Arabidopsis thaliana ADG2 Glucose-1-phosphate adenylyltransferase large subunit 1, chloroplastic

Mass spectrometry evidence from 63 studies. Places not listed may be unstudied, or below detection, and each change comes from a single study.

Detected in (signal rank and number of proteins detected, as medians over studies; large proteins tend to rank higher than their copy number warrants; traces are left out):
seedling (Arabidopsis thaliana with Actinacidiphila bryophytorum) — rank 190 of 2400 (1 study)
seedling (Arabidopsis thaliana with Actinacidiphila cocklensis) — rank 200 of 2400 (1 study)
rosette — rank 240 of 2500 (5 studies, 89 to 300)
leaf epidermis — rank 300 of 3700 (1 study)
shoot — rank 330 of 4400 (5 studies, 240 to 420)
leaf epidermis (Arabidopsis thaliana with Fusarium graminearum) — rank 330 of 3600 (1 study)
leaf — rank 300 of 2100 (17 studies, middle half 200 to 360)
seedling — rank 460 of 3800 (19 studies, middle half 240 to 650)
whole plant — rank 720 of 4600 (5 studies, 180 to 2300)
seed — rank 1500 of 7800 (1 study)
embryo — rank 1100 of 1900 (1 study)
dry seed — rank 1700 of 2800 (1 study)
root — rank 3700 of 7300 (2 studies, 2200 to 5200)

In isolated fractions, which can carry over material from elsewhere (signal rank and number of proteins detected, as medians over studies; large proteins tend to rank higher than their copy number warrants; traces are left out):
leaf, ammonium sulfate fraction — rank 27 of 1300 (1 study)
leaf, apoplastic fluid — rank 82 of 1300 (1 study)
leaf, chloroplasts — rank 85 of 1400 (1 study)
cotyledon, soluble fraction — rank 110 of 1800 (1 study)
leaf, soluble fraction — rank 180 of 2000 (2 studies, 120 to 240)
leaf, membranes — rank 290 of 1500 (1 study)
rosette, apoplast — rank 220 of 820 (1 study)
leaf apoplast, apoplastic fluid — rank 340 of 1400 (2 studies, 290 to 380)
seed, monosomes — rank 820 of 6300 (1 study)
leaf apoplast, apoplastic fluid (Arabidopsis thaliana with Albugo laibachii) — rank 480 of 2000 (1 study)
leaf, cell wall — rank 520 of 2300 (1 study)
seed, polysomes — rank 790 of 5300 (1 study)
leaf apoplast, apoplastic fluid (Arabidopsis thaliana with Albugo candida) — rank 530 of 2000 (1 study)

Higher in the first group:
24 h white light vs 0 h (etiolated) — whole seedlings of Arabidopsis thaliana Col-0 grown 3 days in the dark — 2.3x (n=3)
48 h white light vs 0 h (etiolated) — whole seedlings of Arabidopsis thaliana Col-0 grown 3 days in the dark — 4.1x (n=3)
72 h white light vs 0 h (etiolated) — whole seedlings of Arabidopsis thaliana Col-0 grown 3 days in the dark — 4.9x (n=3)
96 h white light vs 0 h (etiolated) — whole seedlings of Arabidopsis thaliana Col-0 grown 3 days in the dark — 4.3x (n=3)

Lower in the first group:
pNHP1 line vs wild type — leaves of 28-day-old Arabidopsis thaliana plants — 1.6x (n=3)
imbibed (48 h) vs after-ripened seeds, monosomal fraction — seeds of Arabidopsis thaliana accession Cvi-0 — 2.2x (n=3)
gun1-101 clpc1 double mutant (20 days) vs wild type (11 days) — seedlings of Arabidopsis thaliana Col-0 — 1.6x (n=3)
bpg2 mutant with heterozygous uS10c deletion vs wild type — 3-day-old Arabidopsis thaliana seedlings — 2.1x (n=3)
150 mM NaCl for 2 days vs untreated, in Col-0 — seedlings of Arabidopsis thaliana Col-0 — 1.8x (n=3)
lincomycin vs untreated, in Col-0 — 6-day-old Arabidopsis thaliana Col-0 seedlings — 9.1x (n=3)
lincomycin vs untreated, in gun1-102 mutant — 6-day-old Arabidopsis thaliana gun1-102 mutant seedlings — 12x (n=3)
var1-1 mutant vs wild type, under cold stress at 12 °C — whole Arabidopsis thaliana plants — 1.7x (n=3)
nitrogen starvation vs control with nitrogen — Arabidopsis thaliana Col-0 plants — 1.8x (n=4)
nitrogen starvation vs control with nitrogen, in atg5 knockout — Arabidopsis thaliana plants — 2x (n=4)
nitrogen starvation vs control with nitrogen, in atg8 nine-gene mutant — Arabidopsis thaliana plants — 1.5x (n=4)

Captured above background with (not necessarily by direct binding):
AP-3β-GFP pull-down vs GFP alone — anti-GFP pull-downs from 7-day-old Arabidopsis thaliana seedlings expressing AP-3β-GFP vs anti-GFP pull-downs from 7-day-old Arabidopsis thaliana seedlings expressing GFP — quantified only in AP-3β-GFP (n=2)